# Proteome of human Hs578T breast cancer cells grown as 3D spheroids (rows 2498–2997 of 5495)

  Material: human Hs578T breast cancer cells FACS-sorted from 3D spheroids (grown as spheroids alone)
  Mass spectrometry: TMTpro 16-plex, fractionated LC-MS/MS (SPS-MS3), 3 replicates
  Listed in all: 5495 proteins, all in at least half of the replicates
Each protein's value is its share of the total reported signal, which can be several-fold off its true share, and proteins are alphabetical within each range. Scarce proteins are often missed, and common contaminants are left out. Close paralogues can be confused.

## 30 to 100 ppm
gene	accession
AASDHPPT	Q9NRN7
ABI1	Q8IZP0
ABI2	Q9NYB9
ACOT13	Q9NPJ3
ACOT2	P49753
ADO	Q96SZ5
AGFG1	P52594
AK4	P27144
AKT3	Q9Y243
ALDH16A1	Q8IZ83
ALDH3A2	P51648
ALKBH5	Q6P6C2
ANAPC4	Q9UJX5
AP1S2	P56377
AP4S1	Q9Y587
APMAP	Q9HDC9
APOBEC3F	Q8IUX4
ARAP1	Q96P48
ARHGAP12	Q8IWW6
ARHGAP27	Q6ZUM4
ARHGAP31	Q2M1Z3
ARHGEF16	Q5VV41
ARID2	Q68CP9
ARL3	P36405
ARL6IP4	Q66PJ3
ARMC9	Q7Z3E5
ARNT	P27540
ASPSCR1	Q9BZE9
ATAD3A	Q9NVI7
ATE1	O95260
ATG16L1	Q676U5
ATG2A	Q2TAZ0
ATOX1	O00244
ATP6V1F	Q16864
ATP6V1G1	O75348
AUP1	Q9Y679
AVL9	Q8NBF6
AXL	P30530
B3GAT3	O94766
BAG5	Q9UL15
BAIAP2L1	Q9UHR4
BAP1	Q92560
BBX	Q8WY36
BCL7C	Q8WUZ0
BCR	P11274
BECN1	Q14457
BIN1	O00499
BIN3	Q9NQY0
BRAP	Q7Z569
BUB1B	O60566
C17orf75	Q9HAS0
CAMK2B	Q13554
CAMK2G	Q13555
CANT1	Q8WVQ1
CAPN7	Q9Y6W3
CASC3	O15234
CASP7	P55210
CBLB	Q13191
CBX8	Q9HC52
CCDC25	Q86WR0
CCDC88C	Q9P219
CDC27	P30260
CDC42EP4	Q9H3Q1
CDH11	P55287
CDK12	Q9NYV4
CDK4	P11802
CDK5RAP2	Q96SN8
CDK6	Q00534
CDK9	P50750
CDKN2AIP	Q9NXV6
CEBPZ	Q03701
CENPK	Q9BS16
CEP131	Q9UPN4
CEP55	Q53EZ4
CETN2	P41208
CHAC2	Q8WUX2
CHD2	O14647
CHEK2	O96017
CHMP2B	Q9UQN3
CHMP3	Q9Y3E7
CHMP4B	Q9H444
CHST14	Q8NCH0
CHTF18	Q8WVB6
CIAPIN1	Q6FI81
CLEC16A	Q2KHT3
CLN5	O75503
CLP1	Q92989
CNOT2	Q9NZN8
CNOT9	Q92600
COG1	Q8WTW3
COG4	Q9H9E3
COMMD4	Q9H0A8
COMMD5	Q9GZQ3
COMMD7	Q86VX2
COPS7A	Q9UBW8
COPS8	Q99627
CPSF4	O95639
CROCC	Q5TZA2
CSNK1D	P48730
CSRP1	P21291
CTDP1	Q9Y5B0
CTU2	Q2VPK5
CUSTOS	Q96C57
CWC27	Q6UX04
DCAF1	Q9Y4B6
DCAF13	Q9NV06
DCP1A	Q9NPI6
DCTN3	O75935
DCTN4	Q9UJW0
DDT	P30046
DDX52	Q9Y2R4
DECR2	Q9NUI1
DEPTOR	Q8TB45
DHPS	P49366
DIAPH2	O60879
DIMT1	Q9UNQ2
DLG5	Q8TDM6
DLGAP4	Q9Y2H0
DNAAF10	Q96MX6
DNASE2	O00115
DNTTIP2	Q5QJE6
DOCK6	Q96HP0
DOCK9	Q9BZ29
DOP1B	Q9Y3R5
DPM1	O60762
DYNLL1	P63167
DYNLRB1	Q9NP97
ECT2	Q9H8V3
EDC3	Q96F86
EDIL3	O43854
EEFSEC	P57772
EHMT1	Q9H9B1
EIF4ENIF1	Q9NRA8
EIF5A2	Q9GZV4
ELAPOR1	Q6UXG2
ELMO1	Q92556
EP400	Q96L91
EPB41L1	Q9H4G0
EPDR1	Q9UM22
ERI1	Q8IV48
EXOC2	Q96KP1
EXOC3	O60645
EXOSC3	Q9NQT5
EXOSC8	Q96B26
FAH	P16930
FAHD2A	Q96GK7
FAM120C	Q9NX05
FAM83G	A6ND36
FBN1	P35555
FBXO9	Q9UK97
FGD4	F8VWL3
FHIP2A	Q5W0V3
FIRRM	Q9NSG2
FIS1	Q9Y3D6
FKBP8	Q14318
FTL	P02792
GABARAPL2	P60520
GADD45GIP1	Q8TAE8
GALM	Q96C23
GALNT10	Q86SR1
GAMT	Q14353
GATD3	P0DPI2
GCC1	Q96CN9
GFM2	Q969S9
GGA2	Q9UJY4
GINS1	Q14691
GIT1	Q9Y2X7
GMPR2	Q9P2T1
GNA11	P29992
GNA13	Q14344
GNB1L	Q9BYB4
GOLT1B	Q9Y3E0
GPATCH1	Q9BRR8
GPHN	Q9NQX3
GPS1	Q13098
GSDMD	P57764
GSE1	Q14687
GSK3B	P49841
GSTT1	P30711
GSTZ1	G3V4T6
GTF2A1	P52655
GTPBP1	O00178
H1-0	P07305
HACL1	Q9UJ83
HARS2	P49590
HDHD2	Q9H0R4
HEATR1	Q9H583
HECTD3	Q5T447
HECTD4	Q9Y4D8
HELZ	P42694
HERC2	O95714
HGH1	Q9BTY7
HIF1AN	Q9NWT6
HMG20A	Q9NP66
HMG20B	Q9P0W2
HNRNPLL	Q8WVV9
HOOK2	Q96ED9
HPF1	Q9NWY4
HSPB8	Q9UJY1
HYCC1	Q9BYI3
IBA57	Q5T440
ICE2	Q659A1
IKBKG	Q9Y6K9
IL6ST	P40189
IMPA1	P29218
INTS10	Q9NVR2
IPO8	O15397
IQSEC2	Q5JU85
IREB2	P48200
IRF2BPL	Q9H1B7
ITGA6	P23229
ITPRID2	P28290
JPT1	Q9UK76
KBTBD2	Q8IY47
KHDRBS3	O75525
KIF20A	O95235
KIN	O60870
KNL1	Q8NG31
KPNA3	O00505
KRI1	Q8N9T8
LEO1	Q8WVC0
LPIN2	Q92539
LPP	Q93052
LSM12	Q3MHD2
LUC7L3	O95232
LYAR	Q9NX58
LYPLAL1	Q5VWZ2
LYRM4	Q9HD34
MADD	Q8WXG6
MAN2B2	Q9Y2E5
MAN2C1	Q9NTJ4
MAP1LC3A	Q9H492
MAP4K4	O95819
MARCKS	P29966
MCMBP	Q9BTE3
MED17	Q9NVC6
METTL14	Q9HCE5
METTL3	Q86U44
MGAT1	P26572
MICALL2	Q8IY33
MIDEAS	Q6PJG2
MIEF1	L0R8F8
MINK1	Q8N4C8
MMP15	P51511
MOCS3	O95396
MORF4L2	Q15014
MRI1	Q9BV20
MRPL13	Q9BYD1
MRPL40	Q9NQ50
MRPL43	Q8N983
MRPL9	Q9BYD2
MRPS5	P82675
MRTFB	Q9ULH7
MTHFS	P49914
MTMR1	Q13613
MTRR	Q9UBK8
MVB12A	Q96EY5
NAB2	Q15742
NADSYN1	Q6IA69
NAGA	P17050
NBAS	A2RRP1
NCAPG	Q9BPX3
NCKIPSD	Q9NZQ3
NCOA2	Q15596
NDUFA9	Q16795
NDUFAF3	Q9BU61
NDUFAF5	Q5TEU4
NDUFS7	O75251
NEB	P20929
NECAP1	Q8NC96
NFYC	Q13952
NIFK	Q9BYG3
NKTR	P30414
NOC3L	Q8WTT2
NOP53	Q9NZM5
NOTCH2	Q04721
NRAS	P01111
NRBP1	Q9UHY1
NSA2	O95478
NUDT1	P36639
NUDT4	Q9NZJ9
NUP42	O15504
OARD1	Q9Y530
OSBPL10	Q9BXB5
OSBPL2	Q9H1P3
OSBPL3	Q9H4L5
OTUD6B	Q8N6M0
OTUD7B	Q6GQQ9
PAFAH1B3	Q15102
PARG	Q86W56
PATJ	Q8NI35
PCIF1	Q9H4Z3
PCNP	Q8WW12
PDE5A	O76074
PDPK1	O15530
PDZD11	Q5EBL8
PEA15	Q15121
PELP1	Q8IZL8
PHF2	O75151
PHF3	Q92576
PHKG2	P15735
PIK3C3	Q8NEB9
PIKFYVE	Q9Y2I7
PIP4K2A	P48426
PIP5K1C	O60331
PIR	O00625
PLCB1	Q9NQ66
PLEKHF1	Q96S99
PLRG1	O43660
PLS1	Q14651
PLXNA1	Q9UIW2
PLXNB2	O15031
POGLUT2	Q6UW63
POLE3	Q9NRF9
POLR1B	Q9H9Y6
POLR1F	Q3B726
POP4	O95707
POTEKP	Q9BYX7
PPIC	P45877
PPIG	Q13427
PPP1R12C	Q9BZL4
PPP1R13B	Q96KQ4
PPP1R2	P41236
PPP1R21	Q6ZMI0
PPP2R5C	Q13362
PPP4R2	Q9NY27
PPP6R1	Q9UPN7
PPP6R2	O75170
PREPL	Q4J6C6
PRKACA	P17612
PRMT3	O60678
PRPF38A	Q8NAV1
PRPF39	Q86UA1
PRPSAP2	O60256
PRRC2B	Q5JSZ5
PSMB6	P28072
PSME4	Q14997
PTCD3	Q96EY7
PTGES3	Q15185
PTPN13	Q12923
PTPN14	Q15678
PTPN2	P17706
PTPRF	P10586
PTPRK	Q15262
PUS7L	Q9H0K6
PXN	P49023
PYM1	Q9BRP8
Q6ZMK1	Q6ZMK1
QTRT2	Q9H974
RAB13	P51153
RAB21	Q9UL25
RAB3D	O95716
RABGEF1	Q9UJ41
RABL3	Q5HYI8
RAD18	Q9NS91
RAD51	Q06609
RALGPS2	Q86X27
RBM33	Q96EV2
RBM34	P42696
RBMS3	Q6XE24
REPS2	Q8NFH8
RFX1	P22670
RGS10	O43665
RIGI	O95786
RINT1	Q6NUQ1
RNF113A	O15541
RNF220	Q5VTB9
RPAP1	Q9BWH6
RPF2	Q9H7B2
RPS23	P62266
RPS6KB1	P23443
RSBN1	Q5VWQ0
RSBN1L	Q6PCB5
SAP130	Q9H0E3
SARNP	P82979
SCAMP1	O15126
SCIN	Q9Y6U3
SCPEP1	Q9HB40
SEH1L	Q96EE3
SERPINE1	P05121
SETD2	Q9BYW2
SHCBP1	Q8NEM2
SHROOM3	Q8TF72
SIL1	Q9H173
SIN3B	O75182
SIPA1L1	O43166
SIRT2	Q8IXJ6
SLAIN2	Q9P270
SLC2A1	P11166
SMC5	Q8IY18
SMG1	Q96Q15
SMG5	Q9UPR3
SMG6	Q86US8
SMG7	Q92540
SMNDC1	O75940
SNX18	Q96RF0
SPAG1	Q07617
SPART	Q8N0X7
SPC25	Q9HBM1
SPECC1	Q5M775
SRCAP	Q6ZRS2
SRFBP1	Q8NEF9
STAM	Q92783
STAT2	P52630
STK4	Q13043
STOM	P27105
STRIP1	Q5VSL9
STRN4	Q9NRL3
STX4	Q12846
STXBP2	Q15833
SUDS3	Q9H7L9
SULF1	Q8IWU6
SUZ12	Q15022
TBC1D10B	Q4KMP7
TBC1D2	Q9BYX2
TBC1D9	Q6ZT07
TBL1X	O60907
TBL3	Q12788
TBRG4	Q969Z0
TECPR2	O15040
TGFB2	P61812
TIGAR	Q9NQ88
TIPRL	O75663
TK1	P04183
TLE1	Q04724
TLE5	Q08117
TMA7	Q9Y2S6
TNFAIP2	Q03169
TNFAIP3	P21580
TNRC6A	Q8NDV7
TNRC6B	Q9UPQ9
TOM1L2	Q6ZVM7
TOR1AIP1	Q5JTV8
TOX4	O94842
TP53BP2	Q13625
TPMT	P51580
TPP1	O14773
TRAPPC12	Q8WVT3
TRAPPC5	Q8IUR0
TRAPPC6B	Q86SZ2
TRERF1	Q96PN7
TRIM11	Q96F44
TRIM32	Q13049
TRIM38	O00635
TRMT1L	Q7Z2T5
TRMT5	Q32P41
TRNAU1AP	Q9NX07
TRUB1	Q8WWH5
TSC1	Q92574
TSC2	P49815
TTC1	Q99614
TTC27	Q6P3X3
TTC33	Q6PID6
TTC5	Q8N0Z6
TUT7	Q5VYS8
UBE2D3	P61077
UBE2E3	Q969T4
UBE2G1	P62253
UBE2T	Q9NPD8
UBQLN2	Q9UHD9
UBXN6	Q9BZV1
UNC119B	A6NIH7
UNG	P13051
UPF3B	Q9BZI7
USP32	Q8NFA0
USP34	Q70CQ2
USP36	Q9P275
UTP3	Q9NQZ2
UTP4	Q969X6
UVRAG	Q9P2Y5
UXT	Q9UBK9
VIPAS39	Q9H9C1
VIRMA	Q69YN4
VPS13D	Q5THJ4
VPS36	Q86VN1
VPS41	P49754
VPS51	Q9UID3
VPS52	Q8N1B4
WASF2	Q9Y6W5
WASHC4	Q2M389
WDFY3	Q8IZQ1
WDR47	O94967
WDR70	Q9NW82
WDR82	Q6UXN9
WIPI2	Q9Y4P8
WRNIP1	Q96S55
WWP2	O00308
XYLB	O75191
YARS2	Q9Y2Z4
YEATS2	Q9ULM3
YES1	P07947
YRDC	Q86U90
YTHDC2	Q9H6S0
ZC3HC1	Q86WB0
ZFYVE1	Q9HBF4
ZFYVE16	Q7Z3T8
ZNF521	Q96K83
ZNF593	O00488
ZNF830	Q96NB3
ZZEF1	O43149